## DOM34 (Protein DOM34) in Saccharomyces cerevisiae [P33309]

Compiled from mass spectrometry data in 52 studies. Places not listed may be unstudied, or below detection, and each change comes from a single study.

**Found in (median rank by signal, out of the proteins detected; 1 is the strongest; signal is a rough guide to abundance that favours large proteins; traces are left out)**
- cultured cells	rank 1600 of 3700 (45 studies, middle half 1300 to 1800)

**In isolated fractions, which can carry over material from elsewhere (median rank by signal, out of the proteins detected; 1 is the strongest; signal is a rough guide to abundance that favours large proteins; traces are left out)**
- cultured cells, monosome fraction F1	rank 200 of 1000 (1 study)
- cultured cells, 78,000 g pellet	rank 420 of 2800 (1 study)
- cultured cells, chromatin	rank 860 of 4300 (2 studies, 820 to 900)
- cultured cells, crude membranes	rank 980 of 3500 (1 study)

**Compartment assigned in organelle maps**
- cytosol	yeast cells

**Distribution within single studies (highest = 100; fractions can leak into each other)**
- fractions of cultured cells: crude membranes 100, carbonate-washed membranes 82, whole 58, ER membranes, Rtn1 immunoisolation 56
- fractions of cultured cells: 78,000 g pellet 100, 24,000 g pellet 32, cytosol 28, 1,000 g pellet 19, down to 6,000 g pellet 14

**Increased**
- FAS2 promoter and 5' UTR swap vs wild type, in baker's yeast cells: 1.6x (n=4)

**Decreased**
- 46 °C for 10 min vs 25 °C, in soluble fraction of Saccharomyces cerevisiae cultures: quantified only in 25 °C (n=3)
- 46 °C for 30 min vs 25 °C, in soluble fraction of Saccharomyces cerevisiae cultures: quantified only in 25 °C (n=3)
- nitrogen limitation (C/N 30) vs carbon limitation, in Saccharomyces cerevisiae chemostat cultures at dilution rate 0.2 per hour: 1.4x (n=2)
- nitrogen limitation (C/N 50) vs carbon limitation, in Saccharomyces cerevisiae chemostat cultures at dilution rate 0.2 per hour: 1.5x (n=2)
- 10 mM 3-AT (15 min) vs untreated, monosome fraction, in sucrose gradient fractions of formaldehyde-crosslinked cytoplasmic extracts from Saccharomyces cerevisiae BY4741 cells: 2.4x (n=4)

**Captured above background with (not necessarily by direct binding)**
- GFP-Sgt1 pull-down vs GFP alone, at 30 °C, in anti-GFP pull-downs from Saccharomyces cerevisiae cells expressing GFP or GFP-Sgt1: 2.4x (n=4)

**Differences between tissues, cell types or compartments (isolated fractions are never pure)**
- Rtn1-isolated ER membranes vs whole cell lysate, in Saccharomyces cerevisiae cells expressing Rtn1 bait grown in SCD complete medium: 1.3x higher (n=3)